Gossypium hirsutum LOC107924555, protein disulfide-isomerase

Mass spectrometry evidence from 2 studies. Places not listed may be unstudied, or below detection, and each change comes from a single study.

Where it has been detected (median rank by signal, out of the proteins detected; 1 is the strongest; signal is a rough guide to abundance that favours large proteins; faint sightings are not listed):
pollen, uninucleate microspore stage: #430 of 4400 (1 study)
mature pollen: #500 of 4400 (1 study)
pollen, tetrad stage: #590 of 4400 (1 study)
pollen, binucleate microspore stage: #1100 of 4500 (1 study)
pollen: #450 of 810 (1 study)
anther: #1700 of 3100 (1 study)